Cavia porcellus FSCN1 (Fascin)

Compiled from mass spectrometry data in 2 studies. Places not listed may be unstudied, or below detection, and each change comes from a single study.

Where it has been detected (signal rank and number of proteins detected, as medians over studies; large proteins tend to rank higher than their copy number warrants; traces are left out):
sclera [no. 190 of 6100 (1 study)]
retina [no. 220 of 6600 (1 study)]
choroid [no. 280 of 6700 (1 study)]
cochlea [no. 290 of 1300 (1 study)]